**Protein content of normal mouse distal colon (rows 1–542 of 5971)**

Whole distal colon was taken from untreated control mice in a study of a mouse model of intestinal inflammation, in which the distal colon is usually the most affected region. Tissue was lysed in SDS, digested with LysC and trypsin, and analysed by label-free mass spectrometry. The sample includes the epithelium, mucus-producing goblet cells, the smooth-muscle wall and blood.

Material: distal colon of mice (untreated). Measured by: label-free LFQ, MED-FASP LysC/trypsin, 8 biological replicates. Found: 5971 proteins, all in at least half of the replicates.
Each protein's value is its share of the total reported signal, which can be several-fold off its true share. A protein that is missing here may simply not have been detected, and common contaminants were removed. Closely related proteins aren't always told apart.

gene name	abundance (%)	detected in
Actg1	2.7	8/8
Krt8	2.5	8/8
Krt19	2.1	8/8
H3c2	1.4	8/8
Myh11	1.2	8/8
H2bc4/H2bc18/H2bc9/…	0.91	8/8
Ckmt1	0.79	8/8
Atp5f1b	0.77	8/8
Eef1a1	0.73	8/8
Slc25a5	0.71	8/8
Myh9	0.7	8/8
Hist1h2ap/Hist1h2ao/Hist1h2an/…	0.69	8/8
Flna	0.67	8/8
Lgals4	0.66	8/8
H4c1	0.56	8/8
Alb	0.56	8/8
Atp1a1	0.51	8/8
Adh1	0.51	8/8
Prdx6	0.5	8/8
Atp5f1a	0.49	8/8
Acta2	0.47	8/8
Ahnak	0.46	8/8
Hsp90ab1	0.44	8/8
Eef2	0.43	8/8
Selenbp1/Selenbp2	0.43	8/8
Pkm	0.42	8/8
Tuba1b	0.39	8/8
Ca2	0.39	8/8
Hspa8	0.39	8/8
Aldh2	0.38	8/8
Plec	0.38	8/8
Tpm1	0.38	8/8
H1-3	0.36	8/8
Prdx1	0.36	8/8
Vim	0.36	8/8
S100a6	0.34	8/8
Hbb-bs	0.34	8/8
Cltc	0.34	8/8
Tagln	0.33	8/8
Muc2	0.32	8/8
Dync1h1	0.31	8/8
Clca1	0.31	8/8
Gfpt1	0.31	8/8
Anxa2	0.3	8/8
Lmna	0.3	8/8
Pdia3	0.3	8/8
Atp1b1	0.3	8/8
Agr2	0.3	8/8
Tkt	0.3	8/8
Myh14	0.29	8/8
Aldoa	0.28	8/8
Sptan1	0.28	8/8
Hba	0.28	8/8
Ldha	0.28	8/8
Cs	0.27	8/8
Hsp90b1	0.27	8/8
Calr	0.26	8/8
Actn4	0.26	8/8
Flnb	0.26	8/8
Sptbn1	0.25	8/8
Tubb4b	0.25	8/8
P4hb	0.24	8/8
Aco2	0.24	8/8
Mdh2	0.23	8/8
Ca1	0.23	8/8
Gstm1	0.22	8/8
Eno1	0.21	8/8
Acly	0.21	8/8
Mtco2	0.21	8/8
Col6a3	0.21	8/8
Iqgap1	0.21	8/8
Des	0.2	8/8
Rps27a	0.2	8/8
Aldh1b1	0.2	8/8
Maoa	0.2	8/8
Ganab	0.2	8/8
Hspa5	0.19	8/8
Vcp	0.19	8/8
Ywhaz	0.19	8/8
Gapdh	0.19	8/8
Hspd1	0.18	8/8
Gsn	0.18	8/8
Hadha	0.18	8/8
Krt18	0.18	8/8
Dstn	0.18	8/8
Fasn	0.18	8/8
Vcl	0.18	8/8
Hnrnpa2b1	0.17	8/8
Lgals3	0.17	8/8
Hnrnpa3	0.17	8/8
Calm3/Calm2/Calm1	0.17	8/8
Ezr	0.17	8/8
Tpi1	0.16	8/8
Hnrnpk	0.16	8/8
Uqcrc1	0.16	8/8
Slc25a3	0.16	8/8
Vil1	0.16	8/8
Uba1	0.16	8/8
Cdh17	0.16	8/8
Pgk1	0.16	8/8
Rps9	0.15	8/8
Mvp	0.15	8/8
Tln1	0.15	8/8
Ethe1	0.15	8/8
Eif4a1	0.15	8/8
Gmds	0.15	8/8
Gsto1	0.15	8/8
Copa	0.15	8/8
Uqcrc2	0.14	8/8
Serpinb1a	0.14	8/8
Ctnna1	0.14	8/8
Krt7	0.14	8/8
Pdxdc1	0.14	8/8
Sqor	0.14	8/8
Rps3	0.13	8/8
Eef1g	0.13	8/8
Txn	0.13	8/8
Rps2	0.13	8/8
Phb1	0.13	8/8
Gstp1/Gstp2	0.13	8/8
Ogdh	0.13	8/8
Nans	0.13	8/8
Pgd	0.13	8/8
Hnrnpu	0.13	8/8
Phb2	0.13	8/8
Rps4x	0.13	8/8
Hspa9	0.12	8/8
Postn	0.12	8/8
Rpl4	0.12	8/8
Rpn1	0.12	8/8
Got2	0.12	8/8
Rpsa	0.12	8/8
Rpl13	0.12	8/8
Rrbp1	0.12	8/8
Cbr1	0.12	8/8
Vars1	0.12	8/8
Gm20390	0.12	8/8
Krt20	0.12	8/8
Jup	0.12	8/8
Pfn1	0.12	8/8
Gne	0.12	8/8
Gdi2	0.12	8/8
Golm1	0.12	8/8
Dsp	0.12	8/8
Hsp90aa1	0.11	8/8
Ahcy	0.11	8/8
Taldo1	0.11	8/8
Anxa1	0.11	8/8
Cmpk1	0.11	8/8
Hnrnpm	0.11	8/8
Myl6	0.11	8/8
Akr1c13	0.11	8/8
Etfa	0.11	8/8
Mdh1	0.11	8/8
Pdia4	0.11	8/8
Eif3a	0.11	8/8
Rpl3	0.1	8/8
Sfn	0.1	8/8
Epcam	0.1	8/8
Anxa5	0.1	8/8
Hk1	0.1	8/8
Gpi	0.1	8/8
Arf1	0.1	8/8
Atp2a3	0.1	8/8
Sdha	0.1	8/8
Rplp0	0.1	8/8
Rps3a	0.099	8/8
Ctnnb1	0.099	8/8
Hsd11b2	0.099	8/8
Tpm2	0.098	8/8
Rps5	0.098	8/8
Hmgb1	0.098	8/8
Atp5po	0.097	8/8
Ddx39b	0.097	8/8
Cnn1	0.097	8/8
Cavin1	0.097	8/8
Anxa4	0.097	8/8
Wdr1	0.096	8/8
Actn1	0.096	8/8
Crip1	0.096	8/8
Cyb5r3	0.095	8/8
Actr3	0.095	8/8
Rpn2	0.095	8/8
Rps18	0.095	8/8
Rpl18	0.094	8/8
Vdac1	0.093	8/8
Cyc1	0.093	8/8
Tufm	0.093	8/8
Gale	0.093	8/8
Ppa1	0.092	8/8
Rpl8	0.092	8/8
Copg1	0.09	8/8
Ctnnd1	0.09	8/8
Rps20	0.09	8/8
Pgam1	0.09	8/8
Uqcrq	0.089	8/8
Acaa2	0.089	8/8
Myo1a	0.089	8/8
Rps6	0.088	8/8
Tpm3	0.087	8/8
Cct3	0.087	8/8
Rpl7	0.087	8/8
Canx	0.086	8/8
Cox4i1	0.086	8/8
Hadh	0.085	8/8
Idh2	0.085	8/8
Ncl	0.085	8/8
H1-5	0.085	8/8
Cfl1	0.085	8/8
Scin	0.084	8/8
Cap1	0.084	8/8
Psma1	0.084	8/8
Atp5f1c	0.084	8/8
Prdx4	0.084	8/8
Eppk1	0.083	8/8
Csrp1	0.083	8/8
Pc	0.083	8/8
Copb2	0.083	8/8
Cox6c	0.082	8/8
Myo6	0.082	8/8
Kpnb1	0.082	8/8
Uqcrfs1	0.082	8/8
Acads	0.082	8/8
Serpinb6	0.082	8/8
Cald1	0.082	8/8
Col6a1	0.081	8/8
Rpl15	0.081	8/8
Sfpq	0.081	8/8
Copb1	0.081	8/8
Ap1b1	0.081	8/8
Idh3a	0.081	8/8
Rpl6	0.081	8/8
Ywhae	0.081	8/8
Ugt1a7	0.081	8/8
Lmnb1	0.08	8/8
Dhx9	0.08	8/8
Rpl14	0.08	8/8
Suclg2	0.08	8/8
Ddost	0.08	8/8
Pygb	0.08	8/8
Aldh1l1	0.079	8/8
Hadhb	0.079	8/8
Prdx2	0.079	8/8
Dpysl2	0.079	8/8
Anxa3	0.078	8/8
Snd1	0.078	8/8
Hdlbp	0.078	8/8
Ppp2r1a	0.078	8/8
Iqgap2	0.077	8/8
Lta4h	0.077	8/8
Akr1a1	0.077	8/8
Akr1b1	0.077	8/8
Vdac2	0.077	8/8
Rps13	0.076	8/8
Glud1	0.076	8/8
Rps11	0.076	8/8
Rpl7a	0.076	8/8
Ndufs1	0.076	8/8
Immt	0.076	8/8
Atic	0.076	8/8
Myl12b	0.076	8/8
Slc25a24	0.075	8/8
Arhgdia	0.074	8/8
Rpl12	0.073	8/8
Rpl10/Rpl10l	0.072	8/8
Hspg2	0.072	8/8
Etfb	0.072	8/8
Cse1l	0.072	8/8
Rack1	0.072	8/8
Tf	0.072	8/8
Tcp1	0.072	8/8
Aco1	0.071	8/8
Pgm5	0.071	8/8
Sec31a	0.071	8/8
Ugdh	0.071	8/8
Cct2	0.071	8/8
Pabpc1	0.071	8/8
Tst	0.071	8/8
H1-0	0.07	8/8
Idh1	0.07	8/8
Arf4	0.07	8/8
Anxa11	0.07	8/8
Hspa4	0.07	8/8
Fh	0.069	8/8
Myo1d	0.069	8/8
Pdha1	0.069	8/8
Rpl13a	0.068	8/8
Rps8	0.068	8/8
Rab1a	0.068	8/8
Cct4	0.068	8/8
Acat1	0.068	8/8
Synm	0.068	8/8
Rps26	0.068	8/8
Tubb5	0.068	8/8
Ehd2	0.068	8/8
Acsf2	0.067	8/8
Psme1	0.067	8/8
Ppia	0.066	8/8
Mylk	0.066	8/8
Arpc2	0.065	8/8
Rpl5	0.065	8/8
Rps16	0.065	8/8
Uggt1	0.064	8/8
Dars1	0.064	8/8
Hyou1	0.064	8/8
Ran	0.063	8/8
Fhl1	0.063	8/8
Ckb	0.063	8/8
Igha	0.063	8/8
Hk2	0.063	8/8
Eprs1	0.063	8/8
Dnpep	0.062	8/8
Pdia6	0.062	8/8
Hnrnph1	0.062	8/8
Mptx1	0.061	8/8
Bdh1	0.061	8/8
Aifm1	0.061	8/8
Mtarc2	0.061	8/8
Rab11b	0.061	8/8
Arcn1	0.061	8/8
Idh3b	0.06	8/8
Serpina1a/Serpina1c	0.06	8/8
Arpc4	0.059	8/8
Atp5pb	0.059	8/8
Cuta	0.059	8/8
Rps14	0.059	8/8
Rpl19	0.059	8/8
Ddx5	0.059	8/8
Aoc3	0.059	8/8
Rpl10a	0.059	8/8
Ppib	0.058	8/8
Cct8	0.058	8/8
Acadl	0.058	8/8
Ndufv1	0.058	8/8
Acadvl	0.058	8/8
Vapa	0.057	8/8
Rps7	0.057	8/8
Uqcrb	0.057	8/8
Eif5a	0.057	8/8
Pls1	0.057	8/8
Hnrnpl	0.056	8/8
Zg16	0.056	8/8
Atp5pd	0.056	8/8
Hao2	0.056	8/8
Rpl28	0.055	8/8
Mthfd1	0.055	8/8
Cdh1	0.055	8/8
Cand1	0.055	8/8
H1-4	0.055	8/8
Psmd2	0.055	8/8
Pdcd6ip	0.055	8/8
Dlat	0.054	8/8
H2az1	0.054	8/8
Gpa33	0.054	8/8
Cct6a	0.054	8/8
Rps6ka1	0.054	8/8
Flnc	0.053	8/8
Cct5	0.053	8/8
Abat	0.053	8/8
Rpl26	0.053	8/8
Hspe1	0.052	8/8
Serbp1	0.052	8/8
Ptbp1	0.052	8/8
Hspa1a	0.052	8/8
Ywhag	0.052	8/8
Rpl11	0.052	8/8
Clic1	0.052	8/8
Gstm2	0.052	8/8
Pgls	0.052	8/8
Dld	0.052	8/8
Anxa6	0.051	8/8
Atp2a2	0.051	8/8
Macroh2a1	0.051	8/8
Lrba	0.051	8/8
Cox6b1	0.051	8/8
Cct7	0.051	8/8
Pfkp	0.051	8/8
Psma3	0.051	8/8
Sult1a1	0.051	8/8
Ndufs3	0.05	8/8
Ak3	0.05	8/8
Sacm1l	0.05	8/8
Oat	0.05	8/8
Ywhab	0.05	8/8
Suclg1	0.05	8/8
Hnrnpul2	0.05	8/8
Lima1	0.05	8/8
Itgb1	0.05	8/8
Stip1	0.05	8/8
Col6a2	0.049	8/8
Bgn	0.049	8/8
Hnrnpa1	0.049	8/8
Papss2	0.049	8/8
St6galnac6	0.049	8/8
Abhd14b	0.049	8/8
Rpl23a	0.049	8/8
Dcn	0.049	8/8
FAM120A	0.049	8/8
Fkbp4	0.048	8/8
Ddx3x	0.048	8/8
Sdhb	0.048	8/8
Sri	0.048	8/8
Txndc5	0.048	8/8
Rps17	0.048	8/8
Coro1b	0.048	8/8
Rnpep	0.048	8/8
Anxa13	0.047	8/8
Tm9sf2	0.047	8/8
Coro1c	0.047	8/8
Rplp2	0.047	8/8
Ugt2b34	0.047	8/8
Rps15	0.047	8/8
Hexb	0.047	8/8
Ces2c	0.047	8/8
Niban1	0.047	8/8
Ugp2	0.047	8/8
Actr2	0.047	8/8
Hmgb2	0.047	8/8
Tars1	0.047	8/8
Pcbp1	0.046	8/8
Lrpprc	0.046	8/8
Vwa8	0.046	8/8
Atp12a	0.046	8/8
Ndufa9	0.046	8/8
Ppp1cb	0.046	8/8
Psme2	0.046	8/8
Cycs	0.045	8/8
Srsf1	0.045	8/8
Npm1	0.045	8/8
Prdx5	0.045	8/8
Cope	0.045	8/8
Hnrnpa0	0.045	8/8
Cox5a	0.045	8/8
Lcp1	0.045	8/8
Pdlim1	0.045	8/8
Atp5mf	0.045	8/8
Tpm4	0.044	8/8
Echs1	0.044	8/8
Ak2	0.044	8/8
Aspn	0.044	8/8
Eef1d	0.044	8/8
Tagln2	0.044	8/8
Psap	0.044	8/8
Oxct1	0.044	8/8
Ppp1r1b	0.043	8/8
Rpl27	0.043	8/8
Ptpn12	0.043	5/8
Rpl17	0.043	8/8
Psma7	0.043	8/8
Pa2g4	0.043	8/8
Prpf8	0.043	8/8
Ube2n	0.042	8/8
Ahcyl2	0.042	8/8
Mcu	0.042	8/8
Rpl27a	0.042	8/8
H3-3a/H3-5	0.042	8/8
Pafah1b3	0.042	8/8
Cnnm4	0.042	8/8
Vps35	0.042	8/8
Hnrnpf	0.042	8/8
Rpl9	0.042	8/8
Gss	0.041	8/8
Stim1	0.041	8/8
Rpl35	0.041	8/8
H1-2	0.041	8/8
Acsm3	0.041	8/8
Chdh	0.041	8/8
Hnrnpab	0.041	8/8
Eif4g1	0.041	8/8
Bsg	0.041	8/8
Hspb1	0.041	8/8
Acaa1a	0.041	8/8
Cpt1a	0.041	8/8
Ywhah	0.041	8/8
Pfkl	0.041	8/8
Acadm	0.041	8/8
Cmas	0.041	8/8
Capn2	0.041	8/8
Nmes1	0.041	8/8
Capn1	0.041	8/8
Mapk1	0.04	8/8
Qars1	0.04	8/8
Stt3a	0.04	8/8
Cyp2c55	0.04	8/8
Slc25a11	0.04	8/8
Myo7b	0.04	8/8
Rpl23	0.04	8/8
Adh5	0.04	8/8
Dpp3	0.04	8/8
Itgb4	0.04	8/8
Myo15b	0.04	8/8
Rpl31	0.04	8/8
Pgm1	0.039	8/8
Snrnp200	0.039	8/8
Iars2	0.039	8/8
Rhoa	0.039	8/8
Rars1	0.039	8/8
B3gnt7	0.039	8/8
Arpc1b	0.039	8/8
Pcca	0.039	8/8
G6pdx	0.039	8/8
Hint1	0.039	8/8
Eif2s3x	0.039	8/8
Gsr	0.039	8/8
Sf3b3	0.039	8/8
Ap2a2	0.039	8/8
Galnt7	0.039	8/8
Srsf2	0.038	8/8
Sucla2	0.038	8/8
Ndufa4	0.038	8/8
Ndufa12	0.038	8/8
Gcn1	0.038	8/8
Myo1c	0.038	8/8
Wars1	0.038	8/8
Rps25	0.038	8/8
Ubr4	0.038	8/8
Cryl1	0.038	8/8
Gsdmc2	0.038	8/8
Fam3d	0.038	8/8
Nucb1	0.038	8/8
Mtch2	0.038	8/8
Ddx1	0.038	8/8
Sf3b1	0.037	8/8
Nnt	0.037	8/8
Npepps	0.037	8/8
Aldob	0.037	8/8
Slc25a1	0.037	8/8
Sec61a1	0.037	8/8
Dlst	0.037	8/8
Dnm2	0.037	8/8
Rpl18a	0.037	8/8
Me2	0.037	8/8
Arhgap1	0.037	8/8
Mybbp1a	0.036	8/8
Esyt1	0.036	8/8
Spr	0.036	8/8
Tppp3	0.036	8/8
Nono	0.036	8/8
Gnb1	0.036	8/8
Efhd2	0.035	8/8
Rab6a	0.035	8/8
Sult1b1	0.035	8/8

Besides epithelial keratins, goblet-cell and mucus proteins such as mucin-2, CLCA1 and AGR2 are prominent, as is carbonic anhydrase 2. Smooth-muscle myosin-11, smooth-muscle actin and transgelin reflect the muscular wall. Albumin and beta-globin indicate blood in the tissue.